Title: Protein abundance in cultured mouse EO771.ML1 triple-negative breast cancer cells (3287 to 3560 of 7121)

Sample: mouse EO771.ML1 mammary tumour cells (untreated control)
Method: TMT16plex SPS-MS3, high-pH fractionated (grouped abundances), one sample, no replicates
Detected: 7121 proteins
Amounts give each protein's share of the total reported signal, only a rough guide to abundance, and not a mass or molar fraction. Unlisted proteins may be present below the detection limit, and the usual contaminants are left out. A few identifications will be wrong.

rank	symbol	protein_id	protein_name	share (ppm)
3287	Nadk2	Q8C5H8	NAD kinase 2, mitochondrial	81
3288	Phf23	Q8BSN5	PHD finger protein 23	81
3289	Ubl3	Q9Z2M6	Ubiquitin-like protein 3	81
3290	Commd5	Q8R395	COMM domain-containing protein 5	81
3291	Stambpl1	Q76N33	AMSH-like protease	81
3292	Rxrb	Q3TWJ1	Retinoic acid receptor RXR-beta	81
3293	Mrps33	Q58DZ5	MCG4664, isoform CRA_b	81
3294	Phf5a	P83870	PHD finger-like domain-containing protein 5A	81
3295	Cnpy3	Q9DAU1	Protein canopy homolog 3	81
3296	Drap1	Q9D6N5	Dr1-associated corepressor	81
3297	Renbp	P82343	N-acylglucosamine 2-epimerase	81
3298	Exosc3	A0A1S6GWI6	KH_dom_type_1 domain-containing protein	81
3299	Sirt5	Q8K2C6	NAD-dependent protein deacylase sirtuin-5, mitochondrial	81
3300	Ndufb10	Q9DCS9	NADH dehydrogenase [ubiquinone] 1 beta subcomplex subunit 10	81
3301	Alkbh8	Q80Y20	tRNA (carboxymethyluridine(34)-5-O)-methyltransferase ALKBH8	81
3302	Scrn3	Q3TMH2	Secernin-3	81
3303	Lactb	B2RWI2	Lactamase, beta	81
3304	Anapc2	Q6ZPR8	MKIAA1406 protein	81
3305	Rsrc1	Q3TGY1	Serine/Arginine-related protein 53	81
3306	Phpt1	Q9DAK9	14 kDa phosphohistidine phosphatase	81
3307	Ero1a	Q8R180	ERO1-like protein alpha	81
3308	Gclm	Q3T9P2	Aldo_ket_red domain-containing protein	81
3309	Mtch2	Q791V5	Mitochondrial carrier homolog 2	81
3310	Dis3l2	Q8CI75	DIS3-like exonuclease 2	81
3311	Shc1	P98083	SHC-transforming protein 1	80
3312	Ppic	P30412	Peptidyl-prolyl cis-trans isomerase C	80
3313	Camk2d	A0A0G2JGS4	Calcium/calmodulin-dependent protein kinase type II subunit delta	80
3314	Grb2	Q3U5I5	Growth factor receptor bound protein 2, isoform CRA_b	80
3315	Mapk3	Q63844	Mitogen-activated protein kinase 3	80
3316	Gnai3	Q9DC51	Guanine nucleotide-binding protein G(i) subunit alpha-3	80
3317	Arpc5l	Q9D898	Actin-related protein 2/3 complex subunit 5-like protein	80
3318	Ivns1abp	Q920Q8	Influenza virus NS1A-binding protein homolog	80
3319	Alkbh5	Q3TSG4	RNA demethylase ALKBH5	80
3320	Ska1	Q9CPV1	SKA complex subunit 1	80
3321	Amacr	O09174	Alpha-methylacyl-CoA racemase	80
3322	Plcd3	Q8K2J0	1-phosphatidylinositol 4,5-bisphosphate phosphodiesterase delta-3	80
3323	Cavin3	Q91VJ2	Caveolae-associated protein 3	80
3324	Pla2g7	Q60963	Platelet-activating factor acetylhydrolase	80
3325	Gipc1	Q9Z0G0	PDZ domain-containing protein GIPC1	80
3326	Dnajb4	Q9D832	DnaJ homolog subfamily B member 4	80
3327	Cdyl2	Q3UQV4	Chromo domain-containing protein	80
3328	Nusap1	Q9ERH4	Nucleolar and spindle-associated protein 1	80
3329	Eif4a2	P10630	Eukaryotic initiation factor 4A-II	80
3330	Tuba4a	A0A0A0MQA5	Tubulin alpha chain	80
3331	Ank	Q3UG85	Progressive ankylosis	80
3332	Brd8	Q8R3B7	Bromodomain-containing protein 8	80
3333	Cpped1	Q8BFS6	Serine/threonine-protein phosphatase CPPED1	80
3334	Soat1	Q61263	Sterol O-acyltransferase 1	80
3335	Zfyve9	A2A8R0	Zinc finger FYVE domain-containing protein	80
3336	Zfp36l2	P23949	mRNA decay activator protein ZFP36L2	80
3337	Fam107b	Q3TGF2	Protein FAM107B	80
3338	Tjap1	Q9DCD5	Tight junction-associated protein 1	80
3339	Rrp7a	Q9D1C9	Ribosomal RNA-processing protein 7 homolog A	80
3340	Tbca	A0A1Y7VJ48	Tubulin-specific chaperone A	80
3341	Srbd1	Q497V5	S1 RNA-binding domain-containing protein 1	80
3342	Stx8	O88983	Syntaxin-8	80
3343	Arf4	P61750	ADP-ribosylation factor 4	80
3344	Stim2	A5CVE4	Stromal interaction molecule 2	80
3345	Tollip	Q9QZ06	Toll-interacting protein	80
3346	Creb1	Q547S9	cAMP response element binding protein	80
3347	Xylb	Q66JV3	Xylb protein	80
3348	Mix23	Q8R3Q6	Protein MIX23	80
3349	Snrpe	P62305	Small nuclear ribonucleoprotein E	80
3350	Smyd2	Q8R5A0	N-lysine methyltransferase SMYD2	80
3351	D630045J12Rik	D3YTS3	RIKEN cDNA D630045J12 gene	80
3352	Tkfc	Q8VC30	Triokinase/FMN cyclase	79
3353	Mbd3	Q9Z2D8	Methyl-CpG-binding domain protein 3	79
3354	Atp2c1	Q3TVY6	Calcium-transporting ATPase	79
3355	Tmem168	Q91VX9	Transmembrane protein 168	79
3356	Abcb10	Q9JI39	ATP-binding cassette sub-family B member 10, mitochondrial	79
3357	Gcc1	Q9D4H2	GRIP and coiled-coil domain-containing protein 1	79
3358	Wrnip1	Q91XU0	ATPase WRNIP1	79
3359	Uqcrb	Q9CQB4	Cytochrome b-c1 complex subunit 7	79
3360	Parp4	E9PYK3	Protein mono-ADP-ribosyltransferase PARP4	79
3361	Galm	Q8K157	Galactose mutarotase	79
3362	Tnrc6a	Q3UHK8	Trinucleotide repeat-containing gene 6A protein	79
3363	Spg21	A0A1L1SST5	Maspardin	79
3364	Tns3	Q5SSZ5	Tensin-3	79
3365	Smc6	Q924W5	Structural maintenance of chromosomes protein 6	79
3366	Pop4	Q9CR08	Ribonuclease P protein subunit p29	79
3367	Cep250	A3KGJ7	Centrosome-associated protein CEP250	79
3368	Ccdc6	D3YZP9	Coiled-coil domain-containing protein 6	79
3369	Zfx	P17012	Zinc finger X-chromosomal protein	79
3370	Syap1	Q3U3B9	BSD domain-containing protein	79
3371	Aup1	I6L970	Aup1 protein	79
3372	Mrpl38	Q8K2M0	Large ribosomal subunit protein mL38	79
3373	Surf2	Q4VAF7	Surfeit gene 2	79
3374	Snrpa1	P57784	U2 small nuclear ribonucleoprotein A'	79
3375	Parva	Q9EPC1	Alpha-parvin	78
3376	Trub2	Q91WG3	Pseudouridylate synthase TRUB2, mitochondrial	78
3377	Zcchc9	Q8R1J3	Zinc finger CCHC domain-containing protein 9	78
3378	Aftph	Q80WT5	Aftiphilin	78
3379	Tnfaip2	Q3U4L9	Uncharacterized protein	78
3380	Mtif2	Q91YJ5	Translation initiation factor IF-2, mitochondrial	78
3381	Papd5	F8WI26	Terminal nucleotidyltransferase 4B	78
3382	Recql	Q9Z129	ATP-dependent DNA helicase Q1	78
3383	Mapre2	Q8R001	Microtubule-associated protein RP/EB family member 2	78
3384	Sumo2	H7BWX9	Small ubiquitin-related modifier 2	78
3385	Zhx2	Q3TZR8	Uncharacterized protein	78
3386	Irgm1	V9PVS1	Immunity related GTPase m1	78
3387	Stat2	Q3UDU1	Signal transducer and activator of transcription	78
3388	Lin7c	O88952	Protein lin-7 homolog C	78
3389	Med20	Q9R0X0	Mediator of RNA polymerase II transcription subunit 20	78
3390	Vps16	G3X8X7	Vacuolar protein sorting-associated protein 16 homolog	78
3391	Serinc3	Q3TWZ3	Uncharacterized protein	78
3392	Golm2	Q6P2L7	Protein GOLM2	78
3393	Env	Q811N6	Envelope polyprotein	78
3394	Rpl37a	Q5M9N6	Rpl37a protein	78
3395	Acad8	A0A0R4J0P1	Acyl-Coenzyme A dehydrogenase family, member 8	78
3396	Uvrag	Q8BXW8	Uncharacterized protein	78
3397	Alg2	Q9DBE8	Alpha-1,3/1,6-mannosyltransferase ALG2	78
3398	Tbcel	Q8C5W3	Tubulin-specific chaperone cofactor E-like protein	78
3399	Cpsf3l	A8Y5J3	Integrator complex subunit 11	78
3400	Rpusd4	Q9CWX4	Pseudouridylate synthase RPUSD4, mitochondrial	78
3401	Tatdn1	Q6P8M1	Deoxyribonuclease TATDN1	78
3402	Dbn1	Q9QXS6	Drebrin	77
3403	Gmeb2	P58929	Glucocorticoid modulatory element-binding protein 2	77
3404	Acadsb	Q9DBL1	Short/branched chain specific acyl-CoA dehydrogenase, mitochondrial	77
3405	Rbfox2	Q8BP71	RNA binding protein fox-1 homolog 2	77
3406	Oxa1l	Q3TC56	Uncharacterized protein	77
3407	Purb	O35295	Transcriptional regulator protein Pur-beta	77
3408	Pelo	Q80X73	Protein pelota homolog	77
3409	Chmp1a	Q921W0	Charged multivesicular body protein 1a	77
3410	Emc2	Q9CRD2	ER membrane protein complex subunit 2	77
3411	Fam91a1	Q3UVG3	Protein FAM91A1	77
3412	Depdc7	Q91WS7	DEP domain-containing protein 7	77
3413	Mterf3	Q8R3J4	Transcription termination factor 3, mitochondrial	77
3414	Dnajc16	Q80TN4	DnaJ homolog subfamily C member 16	77
3415	Rmdn3	Q3UJU9	Regulator of microtubule dynamics protein 3	77
3416	Rnps1	Q62150	RNA/DNA-binding protein	77
3417	Palm	Q9Z0P4	Paralemmin-1	77
3418	Rnf34	Q99KR6	E3 ubiquitin-protein ligase RNF34	77
3419	Nosip	Q9D6T0	Nitric oxide synthase-interacting protein	77
3420	Ptpn21	Q4KML9	Tyrosine-protein phosphatase non-receptor type	77
3421	Fam193a	M0QWZ1	Protein FAM193A	77
3422	Ntan1	Q64311	Protein N-terminal asparagine amidohydrolase	77
3423	Marcksl1	P28667	MARCKS-related protein	77
3424	Pcyox1l	Q8C7K6	Prenylcysteine oxidase 1-like	77
3425	Exosc4	Q921I9	Exosome complex component RRP41	77
3426	Grhpr	Q91Z53	Glyoxylate reductase/hydroxypyruvate reductase	77
3427	Npc2	Q3U3C2	ML domain-containing protein	77
3428	Dnm1	P39053	Dynamin-1	77
3429	Dohh	Q99LN9	Deoxyhypusine hydroxylase	77
3430	Atf7	Q3TZR9	Cyclic AMP-dependent transcription factor ATF-7	77
3431	Isy1	Q69ZQ2	Pre-mRNA-splicing factor ISY1 homolog	77
3432	Ambra1	A2AH22	Activating molecule in BECN1-regulated autophagy protein 1	77
3433	Twnk	Q8CIW5	Twinkle mtDNA helicase	77
3434	Fez2	Q3TN06	Fasciculation and elongation protein zeta-2	77
3435	Galk2	Q3U3H5	Uncharacterized protein	77
3436	Man2b1	Q3TBM1	Alpha-mannosidase	77
3437	Mrpl2	B1B1D8	39S ribosomal protein L2, mitochondrial	77
3438	Tulp3	O88413	Tubby-related protein 3	77
3439	Nacc1	Q7TSZ8	Nucleus accumbens-associated protein 1	77
3440	Pml	A0A068EW80	Promyelocytic leukemia	77
3441	Mapk12	O08911	Mitogen-activated protein kinase 12	77
3442	Tmem131	O70472	Transmembrane protein 131	76
3443	Ndufs3	Q9DCT2	NADH dehydrogenase [ubiquinone] iron-sulfur protein 3, mitochondrial	76
3444	Psmd9	Q9CR00	26S proteasome non-ATPase regulatory subunit 9	76
3445	Aurka	P97477	Aurora kinase A	76
3446	Lrrc8d	Q3TI70	Pannexin_like domain-containing protein	76
3447	Gabpb2	P81069	GA-binding protein subunit beta-2	76
3448	Ube2j1	Q9JJZ4	Ubiquitin-conjugating enzyme E2 J1	76
3449	Gzf1	Q4VBD9	GDNF-inducible zinc finger protein 1	76
3450	Dazap1	Q9JII5	DAZ-associated protein 1	76
3451	Diablo	Q9JIQ3	Diablo IAP-binding mitochondrial protein	76
3452	Gigyf1	Q99MR1	GRB10-interacting GYF protein 1	76
3453	Rbbp9	Q80YU9	Retinoblastoma binding protein 9	76
3454	Atl2	Q6PA06	Atlastin-2	76
3455	Arl3	Q543P7	Uncharacterized protein	76
3456	Map1lc3b	Q2TBF9	Microtubule-associated protein 1 light chain 3 beta	76
3457	Rab11a	Q0PD45	RAB11a, member RAS oncogene family	76
3458	Wasf1	Q8R5H6	Actin-binding protein WASF1	76
3459	Pitpnm1	O35954	Membrane-associated phosphatidylinositol transfer protein 1	76
3460	Polr3e	Q3TWE8	Uncharacterized protein	76
3461	Eloc	P83940	Elongin-C	76
3462	Mpst	Q99J99	3-mercaptopyruvate sulfurtransferase	76
3463	Abcg1	Q64343	ATP-binding cassette sub-family G member 1	76
3464	Sf3b6	P59708	Splicing factor 3B subunit 6	76
3465	Ctdsp1	Q5I0X8	CTD (Carboxy-terminal domain, RNA polymerase II, polypeptide A) small phosphatase 1	76
3466	Cbfb	Q08024	Core-binding factor subunit beta	76
3467	Dhodh	O35435	Dihydroorotate dehydrogenase (quinone), mitochondrial	76
3468	Slain2	Q8CI08	SLAIN motif-containing protein 2	76
3469	Ccdc124	Q9D8X2	Coiled-coil domain-containing protein 124	76
3470	Pip5k1a	F8WI18	Phosphatidylinositol 4-phosphate 5-kinase type-1 alpha	76
3471	Mrps12	O35680	Small ribosomal subunit protein uS12m	76
3472	Dscc1	D3YVY9	DNA replication and sister chromatid cohesion 1	76
3473	Kat6a	Q8BZ21	Histone acetyltransferase KAT6A	75
3474	Fbxo6	Q9QZN4	F-box only protein 6	75
3475	H6pd	Q8CFX1	GDH/6PGL endoplasmic bifunctional protein	75
3476	Adss1	P28650	Adenylosuccinate synthetase isozyme 1	75
3477	Arfgap1	Q3TGS9	ADP-ribosylation factor GTPase-activating protein 1	75
3478	Rrp8	E9PVA2	Ribosomal RNA-processing protein 8	75
3479	Slc7a5	Q3UQM7	Uncharacterized protein	75
3480	Hira	Q61666	Protein HIRA	75
3481	Tox4	Q3U661	HMG box domain-containing protein	75
3482	Memo1	Q91VH6	Protein MEMO1	75
3483	Agap1	Q8BXK8	Arf-GAP with GTPase, ANK repeat and PH domain-containing protein 1	75
3484	Dnajc21	E9Q8D0	DnaJ homolog subfamily C member 21	75
3485	Igfbp4	P47879	Insulin-like growth factor-binding protein 4	75
3486	Rasal2	E9PW37	RAS protein activator-like 2	75
3487	Dnajc17	Q91WT4	DnaJ homolog subfamily C member 17	75
3488	Naglu	O88325	Alpha-N-acetylglucosaminidase	75
3489	Foxk1	P42128	Forkhead box protein K1	75
3490	Wdr59	Q8C0M0	GATOR2 complex protein WDR59	75
3491	Fastkd2	Q922E6	FAST kinase domain-containing protein 2, mitochondrial	75
3492	Septin5	Q9Z2Q6	Septin-5	75
3493	Mkl2	A3KMF2	Mkl2 protein	75
3494	Alad	Q9DD05	Delta-aminolevulinic acid dehydratase	75
3495	Crlf3	Q9Z2L7	Cytokine receptor-like factor 3	75
3496	Foxk2	Q3UCQ1	Forkhead box protein K2	75
3497	Mrps2	Q924T2	Small ribosomal subunit protein uS2m	75
3498	Ccz1	Q8C1Y8	Vacuolar fusion protein CCZ1 homolog	75
3499	Comt	O88587	Catechol O-methyltransferase	75
3500	Spcs2	Q9CYN2	Signal peptidase complex subunit 2	75
3501	Crybg3	A0A338P6N4	Beta/gamma crystallin domain-containing protein 3	74
3502	Lpp	Q8BFW7	Lipoma-preferred partner homolog	74
3503	Ankrd44	E9QNQ2	Serine/threonine-protein phosphatase 6 regulatory ankyrin repeat subunit B	74
3504	Akr1e2	Q9DCT1	1,5-anhydro-D-fructose reductase	74
3505	Cdk5rap3	Q99LM2	CDK5 regulatory subunit-associated protein 3	74
3506	Zeb1	Q64318	Zinc finger E-box-binding homeobox 1	74
3507	Mier1	Q5UAK0	Mesoderm induction early response protein 1	74
3508	Pafah1b3	Q61205	Platelet-activating factor acetylhydrolase IB subunit alpha1	74
3509	Dffa	O54786	DNA fragmentation factor subunit alpha	74
3510	Pgm3	Q3TFH8	Phosphoacetylglucosamine mutase	74
3511	Hagh	Q99KB8	Hydroxyacylglutathione hydrolase, mitochondrial	74
3512	Pou2f1	F8VQL7	POU domain protein	74
3513	Abt1	Q9QYL7	Activator of basal transcription 1	74
3514	Smndc1	Q8BGT7	Survival of motor neuron-related-splicing factor 30	74
3515	Tsr2	H7BWY8	Pre-rRNA-processing protein TSR2 homolog	74
3516	Ifitm3	Q9CQW9	Interferon-induced transmembrane protein 3	74
3517	Anks1	A0A3B2WAQ7	Ankyrin repeat and SAM domain containing 1	74
3518	Ak4	Q3UYL0	ADK_lid domain-containing protein	74
3519	Ralgapb	E9Q0J2	Ral GTPase-activating protein subunit beta	74
3520	Ech1	O35459	Delta(3,5)-Delta(2,4)-dienoyl-CoA isomerase, mitochondrial	74
3521	9630033F20Rik	B2RWB7	9630033F20Rik protein	74
3522	Chmp7	Q8R1T1	Charged multivesicular body protein 7	74
3523	Prorp	Q8JZY4	Mitochondrial ribonuclease P catalytic subunit	74
3524	Timm23	Q9CXU4	Mitochondrial import inner membrane translocase subunit TIM23	74
3525	Uqcrfs1	Q9CR68	Cytochrome b-c1 complex subunit Rieske, mitochondrial	74
3526	Flrt2	Q8BLU0	Leucine-rich repeat transmembrane protein FLRT2	74
3527	Sestd1	Q80UK0	SEC14 domain and spectrin repeat-containing protein 1	74
3528	Tradd	B2RRZ7	TNFRSF1A-associated via death domain	74
3529	Adh7	Q64437	All-trans-retinol dehydrogenase [NAD(+)] ADH7	74
3530	H1-2	P15864	Histone H1.2	74
3531	Nufip2	Q5F2E7	FMR1-interacting protein NUFIP2	74
3532	Nrde2	Q80XC6	Nuclear exosome regulator NRDE2	74
3533	Qtrt1	Q9JMA2	Queuine tRNA-ribosyltransferase catalytic subunit 1	74
3534	Tst	P52196	Thiosulfate sulfurtransferase	74
3535	Cnrip1	Q5M8N0	CB1 cannabinoid receptor-interacting protein 1	74
3536	Kpna4	Q3UGH8	IBB domain-containing protein	74
3537	Cox6b1	P56391	Cytochrome c oxidase subunit 6B1	74
3538	Tdp1	Q6P1B8	Tdp1 protein	74
3539	Fam234a	Q8C0Z1	Protein FAM234A	74
3540	Tial1	Q921W2	Nucleolysin TIAR	74
3541	Fam177a1	Q8BR63	Protein FAM177A1	74
3542	Crot	Q9DC50	Peroxisomal carnitine O-octanoyltransferase	74
3543	Ptprs	B0V2N1	Receptor-type tyrosine-protein phosphatase S	74
3544	Mlst8	Q9DCJ1	Target of rapamycin complex subunit LST8	74
3545	Rabggtb	Q3TVF4	Geranylgeranyl transferase type-2 subunit beta	74
3546	Lztfl1	Q8CDG8	Uncharacterized protein	74
3547	Arhgap22	Q8BL80	Rho GTPase-activating protein 22	74
3548	Spg11	Q3UHA3	Spatacsin	74
3549	Stx4	P70452	Syntaxin-4	74
3550	Ankrd13a	Q80UP5	Ankyrin repeat domain-containing protein 13A	73
3551	Fam98a	Q3TJZ6	Protein FAM98A	73
3552	Acot13	Q9CQR4	Acyl-coenzyme A thioesterase 13	73
3553	Prkdc	P97313	DNA-dependent protein kinase catalytic subunit	73
3554	Rnpc3	Q3UZ01	RNA-binding region-containing protein 3	73
3555	Sh3d19	A0A571BEF4	SH3 domain-containing protein 19	73
3556	Atp5mg	Q9CPQ8	ATP synthase F(0) complex subunit g, mitochondrial	73
3557	Rab12	A2CG35	Ras-related protein Rab-12	73
3558	Pms1	Q8K119	PMS1 homolog 1, mismatch repair system component	73
3559	Txnl4a	Q9CQX6	MCG141091, isoform CRA_a	73
3560	Mrps18b	Q3TKB7	Uncharacterized protein	73